**Insoluble urea-fraction proteins of human HEK293 cells expressing huntingtin exon 1 with 72 versus 16 glutamines**

HEK293 cells were transfected with huntingtin exon 1 (Httex1) carrying either an expanded 72-glutamine tract, which forms inclusions, or a normal 16-glutamine tract, which stays soluble. After 48 hours the cells were extracted sequentially with non-ionic detergents and Sarkosyl. The final insoluble pellet was dissolved in 8 M urea, which enriches for aggregated material and the proteins it sequesters.

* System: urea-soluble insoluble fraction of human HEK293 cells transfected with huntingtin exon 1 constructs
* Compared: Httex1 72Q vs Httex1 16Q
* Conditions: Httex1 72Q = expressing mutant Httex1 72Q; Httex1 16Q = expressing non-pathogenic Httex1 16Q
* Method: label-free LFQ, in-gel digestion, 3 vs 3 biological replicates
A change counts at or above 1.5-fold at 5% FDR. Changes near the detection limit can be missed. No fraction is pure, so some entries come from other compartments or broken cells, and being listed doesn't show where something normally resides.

Of 1724 proteins tested, 200 were higher and 127 lower in “Httex1 72Q” than in “Httex1 16Q”.

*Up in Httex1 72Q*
Gene,Protein id,Name,Factor
CLINT1,Q14677,Clathrin interactor 1,1100×
PICALM,Q13492,Phosphatidylinositol-binding clathrin assembly protein,960×
DNAJC7,Q99615,DnaJ homolog subfamily C member 7,950×
SGTA,O43765,Small glutamine-rich tetratricopeptide repeat-containing protein alpha,440×
MLF2,Q15773,Myeloid leukemia factor 2,250×
HGS,O14964,Hepatocyte growth factor-regulated tyrosine kinase substrate,220×
SEC31A,O94979,Protein transport protein Sec31A,200×
DNAJB6,O75190,DnaJ homolog subfamily B member 6,140×
PRRC2B,Q5JSZ5,Protein PRRC2B,120×
ANKHD1,Q8IWZ3,Ankyrin repeat and KH domain-containing protein 1,120×
YTHDF1,Q9BYJ9,YTH domain-containing family protein 1,110×
YTHDF3,Q7Z739,YTH domain-containing family protein 3,110×
ST13/ST13P5/ST13P4,P50502,Hsc70-interacting protein,98×
CARM1,Q86X55,Histone-arginine methyltransferase CARM1,78×
RAD23B,P54727,UV excision repair protein RAD23 homolog B,76×
DNAJA2,O60884,DnaJ homolog subfamily A member 2,74×
UBAP2,Q5T6F2,Ubiquitin-associated protein 2,66×
EIF4ENIF1,Q9NRA8,Eukaryotic translation initiation factor 4E transporter,60×
TFRC,P02786,Transferrin receptor protein 1,55×
ANKRD17,O75179,Ankyrin repeat domain-containing protein 17,48×
SEPTIN7,Q16181,Septin-7,47×
CHMP2B,Q9UQN3,Charged multivesicular body protein 2b,47×
CELF1,Q92879,CUGBP Elav-like family member 1,39×
DNAJB1,P25685,DnaJ homolog subfamily B member 1,38×
TAGLN2,P37802,Transgelin-2,37×
EIF4E2,O60573,Eukaryotic translation initiation factor 4E type 2,34×
IGF2R,P11717,Cation-independent mannose-6-phosphate receptor,34×
DBNL,Q9UJU6,Drebrin-like protein,33×
LSM14A,Q8ND56,Protein LSM14 homolog A,30×
SUMO2/SUMO4,P61956,Small ubiquitin-related modifier 2,29×
ATXN2,Q99700,Ataxin-2,28×
SH3GLB1,Q9Y371,Endophilin-B1,24×
PUM1,Q14671,Pumilio homolog 1,23×
ACBD3,Q9H3P7,Golgi resident protein GCP60,19×
YTHDF2,Q9Y5A9,YTH domain-containing family protein 2,19×
ZC3H7A,Q8IWR0,Zinc finger CCCH domain-containing protein 7A,17×
DNAJA1,P31689,DnaJ homolog subfamily A member 1,16×
STUB1,Q9UNE7,E3 ubiquitin-protein ligase CHIP,16×
SNAP29,O95721,Synaptosomal-associated protein 29,16×
PEF1,Q9UBV8,Peflin,15×
DCP1A,Q9NPI6,mRNA-decapping enzyme 1A,15×
DDX6,P26196,Probable ATP-dependent RNA helicase DDX6,14×
PCBP1,Q15365,Poly(rC)-binding protein 1,14×
PSMB3,P49720,Proteasome subunit beta type-3,14×
EDC3,Q96F86,Enhancer of mRNA-decapping protein 3,13×
AKAP8L,Q9ULX6,A-kinase anchor protein 8-like,13×
AURKA,O14965,Aurora kinase A,12×
EIF4G2,P78344,Eukaryotic translation initiation factor 4 gamma 2,12×
TIAL1,Q01085,Nucleolysin TIAR,12×
GIGYF2,Q6Y7W6,GRB10-interacting GYF protein 2,11×
CDK1,P06493,Cyclin-dependent kinase 1,10×
OBI1,Q5W0B1,ORC ubiquitin ligase 1,9.9×
RPS27A,P62979,Ubiquitin-ribosomal protein eS31 fusion protein,9.6×
PFN1,P07737,Profilin-1,9.5×
SNRPD1,P62314,Small nuclear ribonucleoprotein Sm D1,8.8×
HSPB1,P04792,Heat shock protein beta-1,8.8×
HSPA2,P54652,Heat shock-related 70 kDa protein 2,8.6×
PSMA4,P25789,Proteasome subunit alpha type-4,8.6×
FUS,P35637,RNA-binding protein FUS,8.6×
TARDBP,Q13148,TAR DNA-binding protein 43,8.4×
HSPA1B/HSPA1A,P0DMV9,Heat shock 70 kDa protein 1B,8.3×
MYL6,P60660,Myosin light polypeptide 6,7.6×
PSMB6,P28072,Proteasome subunit beta type-6,7.6×
UBAP2L,Q14157,Ubiquitin-associated protein 2-like,7.5×
TCERG1,O14776,Transcription elongation regulator 1,7.5×
ITCH,Q96J02,E3 ubiquitin-protein ligase Itchy homolog,7.3×
MBNL1,Q9NR56,Muscleblind-like protein 1,7.3×
RAB35,Q15286,Ras-related protein Rab-35,7.1×
SSBP1,Q04837,"Single-stranded DNA-binding protein, mitochondrial",7.1×
PPID,Q08752,Peptidyl-prolyl cis-trans isomerase D,6.6×
PSMC2,P35998,26S proteasome regulatory subunit 7,6.6×
SRP54,P61011,Signal recognition particle subunit SRP54,6.5×
UBXN1,Q04323,UBX domain-containing protein 1,6.5×
PRPF40A,O75400,Pre-mRNA-processing factor 40 homolog A,6.2×
ASNS,P08243,Asparagine synthetase [glutamine-hydrolyzing],6.2×
STAU2,Q9NUL3,Double-stranded RNA-binding protein Staufen homolog 2,6.2×
PRRC2C,Q9Y520,Protein PRRC2C,6×
LSM12,Q3MHD2,Protein LSM12,5.9×
TBP/TBPL2,P20226,TATA-box-binding protein,5.8×
TAF15,Q92804,TATA-binding protein-associated factor 2N,5.8×
DCAF7,P61962,DDB1- and CUL4-associated factor 7,5.8×
THOC3,Q96J01,THO complex subunit 3,5.7×
PYGL,P06737,"Glycogen phosphorylase, liver form",5.6×
HELZ,P42694,Probable helicase with zinc finger domain,5.6×
KPNA1,P52294,Importin subunit alpha-5,5.2×
PSMA5,P28066,Proteasome subunit alpha type-5,5.2×
MSI1,O43347,RNA-binding protein Musashi homolog 1,5.2×
EWSR1,Q01844,RNA-binding protein EWS,5.1×
INTS7,Q9NVH2,Integrator complex subunit 7,5.1×
HSPBP1,Q9NZL4,Hsp70-binding protein 1,4.9×
MAD1L1,Q9Y6D9,Mitotic spindle assembly checkpoint protein MAD1,4.9×
SRM,P19623,Spermidine synthase,4.9×
SUMO1,P63165,Small ubiquitin-related modifier 1,4.8×
TOR1AIP1,Q5JTV8,Torsin-1A-interacting protein 1,4.7×
ESYT1,Q9BSJ8,Extended synaptotagmin-1,4.6×
NAP1L1,P55209,Nucleosome assembly protein 1-like 1,4.5×
RBM4B,Q9BQ04,RNA-binding protein 4B,4.4×
SETD2,Q9BYW2,Histone-lysine N-methyltransferase SETD2,4.4×
PRRC2A,P48634,Protein PRRC2A,4.4×
TARS1,P26639,"Threonine--tRNA ligase 1, cytoplasmic",4.3×
PSMB2,P49721,Proteasome subunit beta type-2,4.2×
FAF2,Q96CS3,FAS-associated factor 2,4.2×
DCXR,Q7Z4W1,L-xylulose reductase,4.1×
PSMA2,P25787,Proteasome subunit alpha type-2,4.1×
Httex1_72Q_GFP,Httex1_72Q_GFP,,4.1×
PSMB1,P20618,Proteasome subunit beta type-1,4.1×
CDK12,Q9NYV4,Cyclin-dependent kinase 12,4.1×
HNRNPH2,P55795,Heterogeneous nuclear ribonucleoprotein H2,4×
PSMD14,O00487,26S proteasome non-ATPase regulatory subunit 14,4×
FUBP3,Q96I24,Far upstream element-binding protein 3,3.9×
CSTF2T,Q9H0L4,Cleavage stimulation factor subunit 2 tau variant,3.8×
SUGT1,Q9Y2Z0,Protein SGT1 homolog,3.8×
HNRNPH1,P31943,Heterogeneous nuclear ribonucleoprotein H,3.7×
ARPC4,P59998,Actin-related protein 2/3 complex subunit 4,3.5×
PRDX5,P30044,"Peroxiredoxin-5, mitochondrial",3.5×
NUP88,Q99567,Nuclear pore complex protein Nup88,3.5×
NSFL1C,Q9UNZ2,NSFL1 cofactor p47,3.4×
BAG2,O95816,BAG family molecular chaperone regulator 2,3.4×
SECISBP2,Q96T21,Selenocysteine insertion sequence-binding protein 2,3.4×
TRMT112,Q9UI30,Multifunctional methyltransferase subunit TRM112-like protein,3.4×
DDX17,Q92841,Probable ATP-dependent RNA helicase DDX17,3.4×
CDK5,Q00535,Cyclin-dependent kinase 5,3.3×
KRT18,P05783,"Keratin, type I cytoskeletal 18",3.3×
PNPO,Q9NVS9,Pyridoxine-5'-phosphate oxidase,3.3×
TPT1,P13693,Translationally-controlled tumor protein,3.3×
RPS16,P62249,Small ribosomal subunit protein uS9,3.2×
SEH1L,Q96EE3,Nucleoporin SEH1,3.2×
RAB7A,P51149,Ras-related protein Rab-7a,3.2×
HNRNPF,P52597,Heterogeneous nuclear ribonucleoprotein F,3.2×
CSTF2,P33240,Cleavage stimulation factor subunit 2,3.1×
EMD,P50402,Emerin,3.1×
PSMA6,P60900,Proteasome subunit alpha type-6,3.1×
ORC4,O43929,Origin recognition complex subunit 4,3.1×
ZNF281,Q9Y2X9,Zinc finger protein 281,3.1×
AP1B1,Q10567,AP-1 complex subunit beta-1,3×
NUP214,P35658,Nuclear pore complex protein Nup214,3×
TOP3A,Q13472,DNA topoisomerase 3-alpha,2.9×
MAGED2,Q9UNF1,Melanoma-associated antigen D2,2.9×
MSI2,Q96DH6,RNA-binding protein Musashi homolog 2,2.9×
ATXN2L,Q8WWM7,Ataxin-2-like protein,2.9×
DCTN2,Q13561,Dynactin subunit 2,2.9×
IPO4,Q8TEX9,Importin-4,2.8×
DDX20,Q9UHI6,Probable ATP-dependent RNA helicase DDX20,2.8×
NSMCE2,Q96MF7,E3 SUMO-protein ligase NSE2,2.8×
PMVK,Q15126,Phosphomevalonate kinase,2.8×
CEP55,Q53EZ4,Centrosomal protein of 55 kDa,2.8×
CNBP,P62633,CCHC-type zinc finger nucleic acid binding protein,2.8×
RPS15A,P62244,Small ribosomal subunit protein uS8,2.8×
PSMB5,P28074,Proteasome subunit beta type-5,2.8×
CBS,P35520,Cystathionine beta-synthase,2.8×
TBCB,Q99426,Tubulin-folding cofactor B,2.7×
RPS23,P62266,Small ribosomal subunit protein uS12,2.7×
RPL32,P62910,Large ribosomal subunit protein eL32,2.6×
EXOC4,Q96A65,Exocyst complex component 4,2.6×
NUP62,P37198,Nuclear pore glycoprotein p62,2.6×
EDC4,Q6P2E9,Enhancer of mRNA-decapping protein 4,2.6×
PMF1,Q6P1K2,Polyamine-modulated factor 1,2.6×
CFL1,P23528,Cofilin-1,2.5×
EXOSC2,Q13868,Exosome complex component RRP4,2.5×
ELP1,O95163,Elongator complex protein 1,2.5×
RPL30,P62888,Large ribosomal subunit protein eL30,2.5×
PSMD2,Q13200,26S proteasome non-ATPase regulatory subunit 2,2.5×
RBM25,P49756,RNA-binding protein 25,2.5×
PRDX4,Q13162,Peroxiredoxin-4,2.5×
SMG8,Q8ND04,Nonsense-mediated mRNA decay factor SMG8,2.4×
RPL9,P32969,Large ribosomal subunit protein uL6,2.4×
PRMT1,Q99873,Protein arginine N-methyltransferase 1,2.4×
RPL27A,P46776,Large ribosomal subunit protein uL15,2.4×
WDR82,Q6UXN9,WD repeat-containing protein 82,2.4×
PAICS,P22234,Bifunctional phosphoribosylaminoimidazole carboxylase/phosphoribosylaminoimidazole succinocarboxamide synthetase,2.4×
CDK4,P11802,Cyclin-dependent kinase 4,2.4×
CASC3,O15234,Protein CASC3,2.4×
TRMT61A,Q96FX7,tRNA (adenine(58)-N(1))-methyltransferase catalytic subunit TRMT61A,2.3×
PCNT,O95613,Pericentrin,2.3×
RACK1,P63244,Small ribosomal subunit protein RACK1,2.3×
PSMA3,P25788,Proteasome subunit alpha type-3,2.3×
ACTR2,P61160,Actin-related protein 2,2.2×
CAPRIN1,Q14444,Caprin-1,2.2×
HUWE1,Q7Z6Z7,E3 ubiquitin-protein ligase HUWE1,2.1×
RPL11,P62913,Large ribosomal subunit protein uL5,2.1×
EIF1AX/EIF1AY,P47813,"Eukaryotic translation initiation factor 1A, X-chromosomal",2.1×
AMOT,Q4VCS5,Angiomotin,2.1×
RBM7,Q9Y580,RNA-binding protein 7,2.1×
NUP54,Q7Z3B4,Nucleoporin p54,2.1×
RBM14,Q96PK6,RNA-binding protein 14,2×
PSMA1,P25786,Proteasome subunit alpha type-1,2×
HDLBP,Q00341,Vigilin,2×
SON,P18583,Protein SON,2×
QKI,Q96PU8,KH domain-containing RNA-binding protein QKI,2×
KHSRP,Q92945,Far upstream element-binding protein 2,2×
CNOT11,Q9UKZ1,CCR4-NOT transcription complex subunit 11,2×
ANAPC7,Q9UJX3,Anaphase-promoting complex subunit 7,2×
XRN2,Q9H0D6,5'-3' exoribonuclease 2,1.9×
EIF3H,O15372,Eukaryotic translation initiation factor 3 subunit H,1.9×
RAE1,P78406,mRNA export factor RAE1,1.9×
CIZ1,Q9ULV3,Cip1-interacting zinc finger protein,1.7×
KPNA2,P52292,Importin subunit alpha-1,1.7×
MAGI1,Q96QZ7,"Membrane-associated guanylate kinase, WW and PDZ domain-containing protein 1",1.7×
SMARCB1,Q12824,SWI/SNF-related matrix-associated actin-dependent regulator of chromatin subfamily B member 1,1.7×
BUB3,O43684,Mitotic checkpoint protein BUB3,1.6×

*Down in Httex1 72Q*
Symbol,Accession,Protein name,Factor
UBE2N/UBE2NL,P61088,Ubiquitin-conjugating enzyme E2 N,11×
HMGN5,P82970,High mobility group nucleosome-binding domain-containing protein 5,4.8×
DDX51,Q8N8A6,ATP-dependent RNA helicase DDX51,3.5×
HP1BP3,Q5SSJ5,Heterochromatin protein 1-binding protein 3,3.4×
EIF2S2,P20042,Eukaryotic translation initiation factor 2 subunit 2,3.2×
MORF4L1,Q9UBU8,Mortality factor 4-like protein 1,3×
CTNNBL1,Q8WYA6,Beta-catenin-like protein 1,2.9×
LMNA,P02545,Prelamin-A/C,2.6×
NOP14,P78316,Nucleolar protein 14,2.6×
LMNB1,P20700,Lamin-B1,2.5×
HMGN2,P05204,Non-histone chromosomal protein HMG-17,2.4×
VIM,P08670,Vimentin,2.4×
ADNP,Q9H2P0,Activity-dependent neuroprotector homeobox protein,2.3×
UTP3,Q9NQZ2,Something about silencing protein 10,2.3×
RPS25,P62851,Small ribosomal subunit protein eS25,2.3×
NOP53,Q9NZM5,Ribosome biogenesis protein NOP53,2.3×
SAFB2,Q14151,Scaffold attachment factor B2,2.3×
SF3A3,Q12874,Splicing factor 3A subunit 3,2.3×
RBMX,P38159,"RNA-binding motif protein, X chromosome",2.3×
HDAC2,Q92769,Histone deacetylase 2,2.3×
LMNB2,Q03252,Lamin-B2,2.2×
DDX10,Q13206,Probable ATP-dependent RNA helicase DDX10,2.2×
THOC5,Q13769,THO complex subunit 5,2.2×
NUP50,Q9UKX7,Nuclear pore complex protein Nup50,2.2×
H2AC20/H2AC18,Q16777,Histone H2A type 2-C,2.2×
NUDT21,O43809,Cleavage and polyadenylation specificity factor subunit 5,2.1×
APEX1,P27695,DNA repair nuclease/redox regulator APEX1,2.1×
CCDC124,Q96CT7,Coiled-coil domain-containing protein 124,2.1×
NACA,Q13765,Nascent polypeptide-associated complex subunit alpha,2.1×
API5,Q9BZZ5,Apoptosis inhibitor 5,2.1×
NGDN,Q8NEJ9,Neuroguidin,2.1×
RNF2,Q99496,E3 ubiquitin-protein ligase RING2,2.1×
SERBP1,Q8NC51,SERPINE1 mRNA-binding protein 1,2.1×
ESF1,Q9H501,ESF1 homolog,2.1×
THRAP3,Q9Y2W1,Thyroid hormone receptor-associated protein 3,2×
HNRNPK,P61978,Heterogeneous nuclear ribonucleoprotein K,2×
G3BP1,Q13283,Ras GTPase-activating protein-binding protein 1,2×
HNRNPD,Q14103,Heterogeneous nuclear ribonucleoprotein D0,2×
RALY,Q9UKM9,RNA-binding protein Raly,2×
DDOST,P39656,Dolichyl-diphosphooligosaccharide--protein glycosyltransferase 48 kDa subunit,2×
BAZ1B,Q9UIG0,Tyrosine-protein kinase BAZ1B,2×
TRA2B,P62995,Transformer-2 protein homolog beta,2×
PAF1,Q8N7H5,RNA polymerase II-associated factor 1 homolog,2×
BCLAF1,Q9NYF8,Bcl-2-associated transcription factor 1,2×
KRR1,Q13601,KRR1 small subunit processome component homolog,2×
MACROH2A1,O75367,Core histone macro-H2A.1,2×
NOP2,P46087,28S rRNA (cytosine(4447)-C(5))-methyltransferase,2×
SRRT,Q9BXP5,Serrate RNA effector molecule homolog,2×
PINX1,Q96BK5,PIN2/TERF1-interacting telomerase inhibitor 1,2×
POGZ,Q7Z3K3,Pogo transposable element with ZNF domain,2×
RBM17,Q96I25,Splicing factor 45,2×
SMARCA1,P28370,SWI/SNF-related matrix-associated actin-dependent regulator of chromatin subfamily A member 1,2×
CPSF7,Q8N684,Cleavage and polyadenylation specificity factor subunit 7,2×
SAFB,Q15424,Scaffold attachment factor B1,2×
RPRD1A,Q96P16,Regulation of nuclear pre-mRNA domain-containing protein 1A,2×
PDS5B,Q9NTI5,Sister chromatid cohesion protein PDS5 homolog B,2×
PRPF19,Q9UMS4,Pre-mRNA-processing factor 19,2×
IK,Q13123,Protein Red,2×
PARP1,P09874,Poly [ADP-ribose] polymerase 1,1.9×
WIZ,O95785,Protein Wiz,1.9×
HNRNPU,Q00839,Heterogeneous nuclear ribonucleoprotein U,1.9×
TOP1,P11387,DNA topoisomerase 1,1.9×
RCC1,P18754,Regulator of chromosome condensation,1.9×
SMARCA5,O60264,SWI/SNF-related matrix-associated actin-dependent regulator of chromatin subfamily A member 5,1.9×
USP39,Q53GS9,Ubiquitin carboxyl-terminal hydrolase 39,1.9×
PSIP1,O75475,PC4 and SFRS1-interacting protein,1.9×
H2AZ2/H2AZ1,Q71UI9,Histone H2A.V,1.9×
ATAD2,Q6PL18,ATPase family AAA domain-containing protein 2,1.9×
DCAF13,Q9NV06,DDB1- and CUL4-associated factor 13,1.9×
CEBPZ,Q03701,CCAAT/enhancer-binding protein zeta,1.9×
CHAMP1,Q96JM3,Chromosome alignment-maintaining phosphoprotein 1,1.9×
ZNF326,Q5BKZ1,DBIRD complex subunit ZNF326,1.9×
FARSB,Q9NSD9,Phenylalanine--tRNA ligase beta subunit,1.9×
SRSF9,Q13242,Serine/arginine-rich splicing factor 9,1.9×
CCDC86,Q9H6F5,Coiled-coil domain-containing protein 86,1.9×
DEK,P35659,Protein DEK,1.9×
MPHOSPH10,O00566,U3 small nucleolar ribonucleoprotein protein MPP10,1.9×
DHX15,O43143,ATP-dependent RNA helicase DHX15,1.9×
SCML2,Q9UQR0,Sex comb on midleg-like protein 2,1.9×
NCOA5,Q9HCD5,Nuclear receptor coactivator 5,1.9×
PWP1,Q13610,Periodic tryptophan protein 1 homolog,1.8×
GNL2,Q13823,Nucleolar GTP-binding protein 2,1.8×
DIDO1,Q9BTC0,Death-inducer obliterator 1,1.8×
DNTTIP2,Q5QJE6,Deoxynucleotidyltransferase terminal-interacting protein 2,1.8×
YTHDC1,J3QR07,YTH domain-containing family protein,1.8×
KHDRBS1,Q07666,"KH domain-containing, RNA-binding, signal transduction-associated protein 1",1.8×
SART1,O43290,U4/U6.U5 tri-snRNP-associated protein 1,1.8×
NUMA1,Q14980,Nuclear mitotic apparatus protein 1,1.8×
NPM1,P06748,Nucleophosmin,1.8×
VRK1,Q99986,Serine/threonine-protein kinase VRK1,1.8×
HNRNPAB,Q99729,Heterogeneous nuclear ribonucleoprotein A/B,1.8×
H2BC26,Q8N257,Histone H2B type 3-B,1.8×
G3BP2,Q9UN86,Ras GTPase-activating protein-binding protein 2,1.8×
TOP2A,P11388,DNA topoisomerase 2-alpha,1.8×
DDX18,Q9NVP1,ATP-dependent RNA helicase DDX18,1.8×
RIF1,Q5UIP0,Telomere-associated protein RIF1,1.8×
SAMM50,Q9Y512,Sorting and assembly machinery component 50 homolog,1.8×
NCL,P19338,Nucleolin,1.8×
UTP25,Q68CQ4,U3 small nucleolar RNA-associated protein 25 homolog,1.8×
SRSF4,Q08170,Serine/arginine-rich splicing factor 4,1.8×
SYNCRIP,O60506,Heterogeneous nuclear ribonucleoprotein Q,1.8×
URB2,Q14146,Unhealthy ribosome biogenesis protein 2 homolog,1.8×
TOP2B,Q02880,DNA topoisomerase 2-beta,1.8×
SMC3,Q9UQE7,Structural maintenance of chromosomes protein 3,1.7×
POLDIP3,Q9BY77,Polymerase delta-interacting protein 3,1.7×
SF3B2,Q13435,Splicing factor 3B subunit 2,1.7×
GATAD2A,Q86YP4,Transcriptional repressor p66-alpha,1.7×
XPC,Q01831,DNA repair protein complementing XP-C cells,1.7×
DDX21,Q9NR30,Nucleolar RNA helicase 2,1.7×
FKBP3,Q00688,Peptidyl-prolyl cis-trans isomerase FKBP3,1.7×
BMS1,Q14692,Ribosome biogenesis protein BMS1 homolog,1.7×
SNRNP200,O75643,U5 small nuclear ribonucleoprotein 200 kDa helicase,1.7×
NOC3L,Q8WTT2,Nucleolar complex protein 3 homolog,1.7×
ILF2,Q12905,Interleukin enhancer-binding factor 2,1.7×
SMC1A,Q14683,Structural maintenance of chromosomes protein 1A,1.7×
SLTM,Q9NWH9,SAFB-like transcription modulator,1.7×
SRSF6,Q13247,Serine/arginine-rich splicing factor 6,1.7×
RUVBL2,Q9Y230,RuvB-like 2,1.6×
UTP18,Q9Y5J1,U3 small nucleolar RNA-associated protein 18 homolog,1.6×
SMARCE1,Q969G3,SWI/SNF-related matrix-associated actin-dependent regulator of chromatin subfamily E member 1,1.6×
KRI1,Q8N9T8,Protein KRI1 homolog,1.6×
WDR43,Q15061,WD repeat-containing protein 43,1.6×
RRP12,Q5JTH9,RRP12-like protein,1.6×
HNRNPUL2,Q1KMD3,Heterogeneous nuclear ribonucleoprotein U-like protein 2,1.6×
MACROH2A2,Q9P0M6,Core histone macro-H2A.2,1.6×
MYBBP1A,Q9BQG0,Myb-binding protein 1A,1.6×
SF3B1,O75533,Splicing factor 3B subunit 1,1.5×

The gains are led by chaperones and co-chaperones (DNAJC7, DNAJB6, DNAJA2, DNAJB1, ST13, SGTA) and by the clathrin-associated adaptors CLINT1 and PICALM. RNA-granule proteins such as YTHDF1, YTHDF3, LSM14A and EIF4ENIF1 also rise, along with the ubiquitin-pathway proteins RAD23B and UBAP2. The very large ratios mostly reflect proteins that are barely detected in this fraction from 16Q cells. The smaller losses, including lamins, nucleolar proteins and histone H2A, may partly reflect dilution of nuclear material by aggregates.